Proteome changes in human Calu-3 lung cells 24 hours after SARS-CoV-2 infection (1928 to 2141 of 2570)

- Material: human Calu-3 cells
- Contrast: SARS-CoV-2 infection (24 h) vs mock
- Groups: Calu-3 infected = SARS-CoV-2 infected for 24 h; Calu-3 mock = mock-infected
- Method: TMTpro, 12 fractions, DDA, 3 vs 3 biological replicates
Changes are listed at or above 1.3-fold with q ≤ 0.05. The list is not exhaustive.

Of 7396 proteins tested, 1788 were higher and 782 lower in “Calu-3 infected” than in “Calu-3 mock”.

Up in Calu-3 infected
gene name,protein id,protein,factor,q
MAP3K2,Q9Y2U5,Mitogen-activated protein kinase kinase kinase 2,1.4x,3e-05
VCPIP1,Q96JH7,Deubiquitinating protein VCPIP1,1.4x,6e-06
SH3GLB2,Q9NR46,Endophilin-B2,1.4x,6e-06
CORO1B,Q9BR76,Coronin-1B,1.4x,7e-06
CUL2,Q13617,Cullin-2,1.4x,2e-06
EEF1A1,P68104,Elongation factor 1-alpha 1,1.4x,3e-05
DRAP1,Q14919,Dr1-associated corepressor,1.4x,0.0006
AKR7A2,O43488,Aflatoxin B1 aldehyde reductase member 2,1.4x,2e-06
WDR4,P57081,tRNA (guanine-N(7)-)-methyltransferase non-catalytic subunit WDR4,1.4x,3e-05
EXOC4,Q96A65,Exocyst complex component 4,1.4x,3e-06
KLHDC4,Q8TBB5,Kelch domain-containing protein 4,1.4x,0.0001
MTMR1,Q13613,Phosphatidylinositol-3-phosphate phosphatase MTMR1,1.4x,2e-05
NMT2,O60551,Glycylpeptide N-tetradecanoyltransferase 2,1.4x,9e-05
WASH6P,Q9NQA3,WAS protein family homolog 6,1.4x,0.002
SNX9,Q9Y5X1,Sorting nexin-9,1.4x,5e-06
DNAJC2,Q99543,DnaJ homolog subfamily C member 2,1.4x,7e-06
BPGM,P07738,Bisphosphoglycerate mutase,1.4x,0.0004
PSMD11,O00231,26S proteasome non-ATPase regulatory subunit 11,1.4x,7e-06
EPRS1,P07814,Bifunctional glutamate/proline--tRNA ligase,1.4x,3e-05
PSMB5,P28074,Proteasome subunit beta type-5,1.4x,6e-06
CARS1,P49589,"Cysteine--tRNA ligase, cytoplasmic",1.4x,3e-06
SETD3,Q86TU7,Actin-histidine N-methyltransferase,1.4x,4e-05
MX1,P20591,Interferon-induced GTP-binding protein Mx1,1.4x,3e-06
CDK17,Q00537,Cyclin-dependent kinase 17,1.4x,0.0002
EIF4G1,Q04637,Eukaryotic translation initiation factor 4 gamma 1,1.4x,0.0001
GMFB,P60983,Glia maturation factor beta,1.4x,1e-05
PHACTR2,O75167,Phosphatase and actin regulator 2,1.4x,0.0005
THUMPD1,Q9NXG2,THUMP domain-containing protein 1,1.4x,2e-05
FAM107B,Q9H098,Protein FAM107B,1.4x,1e-05
SRP19,P09132,Signal recognition particle 19 kDa protein,1.4x,5e-05
SH3GLB1,Q9Y371,Endophilin-B1,1.4x,9e-06
DCTN3,O75935,Dynactin subunit 3,1.4x,2e-05
ATG5,Q9H1Y0,Autophagy protein 5,1.4x,8e-06
CASP3,P42574,Caspase-3,1.4x,4e-05
GSDME,O60443,Gasdermin-E,1.4x,2e-05
RUFY2,Q8WXA3,RUN and FYVE domain-containing protein 2,1.4x,4e-06
PDXDC1,Q6P996,Pyridoxal-dependent decarboxylase domain-containing protein 1,1.4x,2e-05
TUBGCP5,Q96RT8,Gamma-tubulin complex component 5,1.4x,0.0001
PTAR1,Q7Z6K3,Protein prenyltransferase alpha subunit repeat-containing protein 1,1.4x,0.0003
CASP7,P55210,Caspase-7,1.4x,8e-06
SH3BP5L,Q7L8J4,SH3 domain-binding protein 5-like,1.4x,1e-05
COPA,P53621,Coatomer subunit alpha,1.4x,1e-05
ARF4,P18085,ADP-ribosylation factor 4,1.4x,3e-05
PRKAR1A,P10644,cAMP-dependent protein kinase type I-alpha regulatory subunit,1.4x,4e-05
DNAAF5,Q86Y56,Dynein axonemal assembly factor 5,1.4x,4e-06
MACC1,Q6ZN28,Metastasis-associated in colon cancer protein 1,1.4x,0.0005
SNX3,O60493,Sorting nexin-3,1.4x,6e-06
STK38L,Q9Y2H1,Serine/threonine-protein kinase 38-like,1.4x,3e-05
RGS10,O43665,Regulator of G-protein signaling 10,1.4x,1e-05
UBR4,Q5T4S7,E3 ubiquitin-protein ligase UBR4,1.4x,7e-05
ELOB,Q15370,Elongin-B,1.4x,2e-05
EIF5B,O60841,Eukaryotic translation initiation factor 5B,1.4x,8e-05
PIN4,Q9Y237,Peptidyl-prolyl cis-trans isomerase NIMA-interacting 4,1.4x,3e-06
UGDH,O60701,UDP-glucose 6-dehydrogenase,1.4x,3e-05
EIF2D,P41214,Eukaryotic translation initiation factor 2D,1.4x,0.002
ROCK1,Q13464,Rho-associated protein kinase 1,1.4x,4e-06
EDF1,O60869,Endothelial differentiation-related factor 1,1.4x,9e-05
NCAPH,Q15003,Condensin complex subunit 2,1.4x,3e-06
DPP9,Q86TI2,Dipeptidyl peptidase 9,1.4x,3e-06
AP3S1,Q92572,AP-3 complex subunit sigma-1,1.4x,8e-06
GPN3,Q9UHW5,GPN-loop GTPase 3,1.4x,8e-05
ARAF,P10398,Serine/threonine-protein kinase A-Raf,1.4x,3e-05
PSPH,P78330,Phosphoserine phosphatase,1.4x,3e-06
IPO5,O00410,Importin-5,1.4x,3e-06
PKN1,Q16512,Serine/threonine-protein kinase N1,1.4x,2e-05
SUMO4,Q6EEV6,Small ubiquitin-related modifier 4,1.4x,0.001
UAP1L1,Q3KQV9,UDP-N-acetylhexosamine pyrophosphorylase-like protein 1,1.4x,0.0003
FNTB,P49356,Protein farnesyltransferase subunit beta,1.4x,2e-05
PSMC1,P62191,26S proteasome regulatory subunit 4,1.4x,1e-05
SMYD5,Q6GMV2,Protein-lysine N-trimethyltransferase SMYD5,1.4x,2e-05
PAPSS1,O43252,Bifunctional 3'-phosphoadenosine 5'-phosphosulfate synthase 1,1.4x,6e-06
METTL13,Q8N6R0,eEF1A lysine and N-terminal methyltransferase,1.4x,5e-06
RABL6,Q3YEC7,Rab-like protein 6,1.4x,5e-06
EXOC1,Q9NV70,Exocyst complex component 1,1.4x,8e-06
IGF2,P01344,Insulin-like growth factor 2,1.4x,1e-05
PTPN6,P29350,Tyrosine-protein phosphatase non-receptor type 6,1.4x,5e-06
LIMCH1,Q9UPQ0,LIM and calponin homology domains-containing protein 1,1.4x,0.0001
RILPL1,Q5EBL4,RILP-like protein 1,1.4x,6e-05
MYG1,Q9HB07,MYG1 exonuclease,1.4x,6e-06
COPB2,P35606,Coatomer subunit beta',1.4x,1e-05
ISOC1,Q96CN7,Isochorismatase domain-containing protein 1,1.4x,1e-05
ELP3,Q9H9T3,Elongator complex protein 3,1.4x,3e-06
CHI3L1,P36222,Chitinase-3-like protein 1,1.4x,0.009
NIF3L1,Q9GZT8,NIF3-like protein 1,1.4x,2e-05
URI1,O94763,Unconventional prefoldin RPB5 interactor 1,1.4x,3e-05
SRPK2,P78362,SRSF protein kinase 2,1.4x,2e-05
PSMG1,O95456,Proteasome assembly chaperone 1,1.4x,1e-05
SEC23IP,Q9Y6Y8,SEC23-interacting protein,1.4x,3e-06
HIKESHI,Q53FT3,Protein Hikeshi,1.4x,2e-05
VPS52,Q8N1B4,Vacuolar protein sorting-associated protein 52 homolog,1.4x,2e-05
ABRACL,Q9P1F3,Costars family protein ABRACL,1.4x,3e-05
TLN1,Q9Y490,Talin-1,1.4x,3e-06
EIF2S3,P41091,Eukaryotic translation initiation factor 2 subunit 3,1.4x,8e-05
COPS2,P61201,COP9 signalosome complex subunit 2,1.4x,1e-05
PPP3R1,P63098,Calcineurin subunit B type 1,1.4x,4e-05
TJAP1,Q5JTD0,Tight junction-associated protein 1,1.4x,1e-05
RPA3,P35244,Replication protein A 14 kDa subunit,1.4x,1e-05
TXLNG,Q9NUQ3,Gamma-taxilin,1.4x,6e-05
HAAO,P46952,"3-hydroxyanthranilate 3,4-dioxygenase",1.4x,0.004
ABRAXAS2,Q15018,BRISC complex subunit Abraxas 2,1.4x,3e-06
CCDC9,Q9Y3X0,Coiled-coil domain-containing protein 9,1.4x,3e-05
TNPO1,Q92973,Transportin-1,1.4x,7e-06
ITGB1BP1,O14713,Integrin beta-1-binding protein 1,1.4x,0.0005
RIN1,Q13671,Ras and Rab interactor 1,1.4x,0.0002
ARPC5,O15511,Actin-related protein 2/3 complex subunit 5,1.4x,6e-06
DXO,O77932,Decapping and exoribonuclease protein,1.4x,0.0007
NOS1AP,O75052,Carboxyl-terminal PDZ ligand of neuronal nitric oxide synthase protein,1.4x,0.0001
GGA1,Q9UJY5,ADP-ribosylation factor-binding protein GGA1,1.4x,8e-06
RPS12,P25398,Small ribosomal subunit protein eS12,1.4x,0.0003
PRKCZ,Q05513,Protein kinase C zeta type,1.4x,3e-05
AP1G1,O43747,AP-1 complex subunit gamma-1,1.4x,2e-05
FHIP2B,Q86V87,FHF complex subunit HOOK-interacting protein 2B,1.4x,0.0004
CMTR2,Q8IYT2,Cap-specific mRNA (nucleoside-2'-O-)-methyltransferase 2,1.4x,1e-05
FAM91A1,Q658Y4,Protein FAM91A1,1.4x,1e-05
UNC119B,A6NIH7,Protein unc-119 homolog B,1.4x,5e-05
UEVLD,Q8IX04,Ubiquitin-conjugating enzyme E2 variant 3,1.4x,1e-05
WASHC4,Q2M389,WASH complex subunit 4,1.4x,2e-05
PPP1R13B,Q96KQ4,Apoptosis-stimulating of p53 protein 1,1.4x,0.002
CDC16,Q13042,Cell division cycle protein 16 homolog,1.4x,5e-06
NR2C2AP,Q86WQ0,Nuclear receptor 2C2-associated protein,1.4x,9e-05
GGPS1,O95749,Geranylgeranyl pyrophosphate synthase,1.4x,1e-05
ZNF800,Q2TB10,Zinc finger protein 800,1.4x,1e-05
EIF2S2,P20042,Eukaryotic translation initiation factor 2 subunit 2,1.4x,2e-05
GMPPA,Q96IJ6,Mannose-1-phosphate guanylyltransferase regulatory subunit alpha,1.4x,3e-06
LPIN3,Q9BQK8,Phosphatidate phosphatase LPIN3,1.4x,0.0002
NDRG3,Q9UGV2,Protein NDRG3,1.4x,5e-06
GIPC2,Q8TF65,PDZ domain-containing protein GIPC2,1.4x,3e-05
AP3B1,O00203,AP-3 complex subunit beta-1,1.4x,4e-06
ATP1A2,P50993,Sodium/potassium-transporting ATPase subunit alpha-2,1.4x,0.0008
UNC45A,Q9H3U1,Protein unc-45 homolog A,1.4x,5e-06
EXOC3,O60645,Exocyst complex component 3,1.4x,7e-06
NCAPG,Q9BPX3,Condensin complex subunit 3,1.4x,3e-06
PNPO,Q9NVS9,Pyridoxine-5'-phosphate oxidase,1.4x,9e-06
AASDHPPT,Q9NRN7,L-aminoadipate-semialdehyde dehydrogenase-phosphopantetheinyl transferase,1.4x,5e-06
TFG,Q92734,Protein TFG,1.4x,1e-05
C17orf75,Q9HAS0,Protein Njmu-R1,1.4x,5e-05
TTPAL,Q9BTX7,Alpha-tocopherol transfer protein-like,1.4x,1e-05
WIPF2,Q8TF74,WAS/WASL-interacting protein family member 2,1.4x,6e-05
GSTCD,Q8NEC7,Glutathione S-transferase C-terminal domain-containing protein,1.4x,9e-05
C19orf47,Q8N9M1,Uncharacterized protein C19orf47,1.4x,0.01
EPS15,P42566,Epidermal growth factor receptor substrate 15,1.4x,8e-05
RIPK1,Q13546,Receptor-interacting serine/threonine-protein kinase 1,1.4x,1e-05
GRB2,P62993,Growth factor receptor-bound protein 2,1.4x,6e-06
PTGR2,Q8N8N7,Prostaglandin reductase 2,1.4x,4e-05
PSMG3,Q9BT73,Proteasome assembly chaperone 3,1.4x,0.0002
NECAP1,Q8NC96,Adaptin ear-binding coat-associated protein 1,1.4x,6e-05
PCNA,P12004,Proliferating cell nuclear antigen,1.4x,1e-05
KIF1A,Q12756,Kinesin-like protein KIF1A,1.4x,5e-05
CRYZL1,O95825,Quinone oxidoreductase-like protein 1,1.4x,3e-05
UBE2K,P61086,Ubiquitin-conjugating enzyme E2 K,1.4x,4e-06
EIF4E,P06730,Eukaryotic translation initiation factor 4E,1.4x,6e-05
CRABP2,P29373,Cellular retinoic acid-binding protein 2,1.4x,2e-05
MKRN2,Q9H000,E3 ubiquitin-protein ligase makorin-2,1.4x,5e-05
CDC42BPA,Q5VT25,Serine/threonine-protein kinase MRCK alpha,1.4x,0.0001
TBCE,Q15813,Tubulin-specific chaperone E,1.4x,5e-06
PARVA,Q9NVD7,Alpha-parvin,1.4x,4e-06
BCAR1,P56945,Breast cancer anti-estrogen resistance protein 1,1.4x,5e-06
PPP4R1,Q8TF05,Serine/threonine-protein phosphatase 4 regulatory subunit 1,1.4x,4e-06
PPP1R21,Q6ZMI0,Protein phosphatase 1 regulatory subunit 21,1.4x,2e-05
ARPC1B,O15143,Actin-related protein 2/3 complex subunit 1B,1.4x,9e-05
NFKBIB,Q15653,NF-kappa-B inhibitor beta,1.4x,0.0006
GAN,Q9H2C0,Gigaxonin,1.4x,4e-06
IFIT1,P09914,Antiviral innate immune response effector IFIT1,1.4x,4e-06
PRMT3,O60678,Protein arginine N-methyltransferase 3,1.4x,1e-05
PFDN2,Q9UHV9,Prefoldin subunit 2,1.4x,4e-06
SLC7A6OS,Q96CW6,Probable RNA polymerase II nuclear localization protein SLC7A6OS,1.4x,5e-05
WNK1,Q9H4A3,Serine/threonine-protein kinase WNK1,1.4x,2e-05
PSMC3,P17980,26S proteasome regulatory subunit 6A,1.4x,4e-06
PRKACB,P22694,cAMP-dependent protein kinase catalytic subunit beta,1.4x,5e-05
EEF1E1,O43324,Eukaryotic translation elongation factor 1 epsilon-1,1.4x,0.001
COPS4,Q9BT78,COP9 signalosome complex subunit 4,1.4x,2e-05
TRIO,O75962,Triple functional domain protein,1.4x,3e-05
QARS1,P47897,Glutamine--tRNA ligase,1.4x,7e-06
SETD7,Q8WTS6,Histone-lysine N-methyltransferase SETD7,1.4x,3e-05
ARHGEF16,Q5VV41,Rho guanine nucleotide exchange factor 16,1.4x,5e-06
OGFOD1,Q8N543,Prolyl 3-hydroxylase OGFOD1,1.4x,0.0004
DNAJC7,Q99615,DnaJ homolog subfamily C member 7,1.4x,1e-05
PSMC6,P62333,26S proteasome regulatory subunit 10B,1.4x,6e-06
HIP1R,O75146,Huntingtin-interacting protein 1-related protein,1.4x,0.0005
PIP5K1C,O60331,Phosphatidylinositol 4-phosphate 5-kinase type-1 gamma,1.4x,0.004
GEMIN6,Q8WXD5,Gem-associated protein 6,1.4x,9e-05
FKBPL,Q9UIM3,FK506-binding protein-like,1.4x,2e-05
PPCDC,Q96CD2,Phosphopantothenoylcysteine decarboxylase,1.4x,5e-05
PSMC4,P43686,26S proteasome regulatory subunit 6B,1.4x,7e-06
ARFGAP2,Q8N6H7,ADP-ribosylation factor GTPase-activating protein 2,1.4x,4e-06
TRMT10A,Q8TBZ6,tRNA methyltransferase 10 homolog A,1.4x,0.0002
DDI2,Q5TDH0,Protein DDI1 homolog 2,1.4x,5e-06
SERBP1,Q8NC51,SERPINE1 mRNA-binding protein 1,1.4x,0.0003
SNX6,Q9UNH7,Sorting nexin-6,1.4x,4e-06
ACYP1,P07311,Acylphosphatase-1,1.4x,0.0008
GALK2,Q01415,N-acetylgalactosamine kinase,1.4x,7e-05
RPLP2,P05387,Large ribosomal subunit protein P2,1.4x,0.007
ERCC6L,Q2NKX8,DNA excision repair protein ERCC-6-like,1.4x,8e-06
PTPA,Q15257,Serine/threonine-protein phosphatase 2A activator,1.4x,1e-05
RACK1,P63244,Small ribosomal subunit protein RACK1,1.4x,0.0005
RNF213,Q63HN8,E3 ubiquitin-protein ligase RNF213,1.4x,4e-06
R3HCC1,Q9Y3T6,R3H and coiled-coil domain-containing protein 1,1.4x,0.0001
VPS36,Q86VN1,Vacuolar protein-sorting-associated protein 36,1.4x,5e-06
GALM,Q96C23,Galactose mutarotase,1.4x,4e-06
CIAPIN1,Q6FI81,Anamorsin,1.4x,1e-05
PRKAB2,O43741,5'-AMP-activated protein kinase subunit beta-2,1.4x,0.0004
ZC3H15,Q8WU90,Zinc finger CCCH domain-containing protein 15,1.4x,0.0004
TBC1D10B,Q4KMP7,TBC1 domain family member 10B,1.4x,0.0004
SQSTM1,Q13501,Sequestosome-1,1.4x,9e-06
CDK6,Q00534,Cyclin-dependent kinase 6,1.4x,4e-05
NOSIP,Q9Y314,Nitric oxide synthase-interacting protein,1.4x,0.0003
MID1,O15344,E3 ubiquitin-protein ligase Midline-1,1.4x,4e-05
SNX33,Q8WV41,Sorting nexin-33,1.4x,5e-05
TAB1,Q15750,TGF-beta-activated kinase 1 and MAP3K7-binding protein 1,1.4x,0.002
SSH3,Q8TE77,Protein phosphatase Slingshot homolog 3,1.4x,4e-06
KNTC1,P50748,Kinetochore-associated protein 1,1.4x,6e-06
AP1S1,P61966,AP-1 complex subunit sigma-1A,1.4x,3e-05
SH2D4A,Q9H788,SH2 domain-containing protein 4A,1.4x,5e-06
RPAP2,Q8IXW5,Putative RNA polymerase II subunit B1 CTD phosphatase RPAP2,1.4x,0.0001